**Escherichia coli UDP-4-amino-4-deoxy-L-arabinose--oxoglutarate aminotransferase (arnB)**

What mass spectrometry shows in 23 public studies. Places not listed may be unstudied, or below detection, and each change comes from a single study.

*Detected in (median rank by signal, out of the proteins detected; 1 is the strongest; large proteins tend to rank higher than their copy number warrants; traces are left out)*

- cultured cells (Escherichia coli with Piromyces finnis); no. 240 of 1600 (1 study)
- cultured cells; no. 670 of 1700 (20 studies, middle half 300 to 900)
- biofilm; no. 1600 of 2400 (1 study)

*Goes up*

- nanopillar surface NW-850-5 vs smooth titanium control surface — Escherichia coli K12 cells recovered from titanium discs after 24 h — 2.3-fold (n=3)
- fur ryhB double deletion vs wild type, anaerobic growth — Escherichia coli K-12 MG1655 cells grown in MOPS glucose minimal medium — 2.3-fold (n=3)
- cystobactamid-resistant mutant vs wild type — Escherichia coli clinical isolate 2 cultured to early stationary phase — 2.2-fold (n=4)
- 0.05 mM IPTG vs no IPTG, phaB plasmid — engineered E. coli strain MX203 cultures — 3.3-fold (n=3)
- 0.5 mM IPTG vs no IPTG, phaB plasmid — engineered E. coli strain MX203 cultures — 8.1-fold (n=3)

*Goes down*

- aerobic vs anaerobic growth, wild type — Escherichia coli K-12 MG1655 cells grown in MOPS glucose minimal medium — 1.9-fold (n=3)
- miaA deletion vs wild type — extraintestinal pathogenic Escherichia coli strain UTI89 grown in LB to mid-log phase — quantified only in wild type (n=3)
- corramycin (0.125x MIC) vs DMSO — Escherichia coli ATCC 25922 cells grown in LB to early stationary phase — 3-fold (n=4)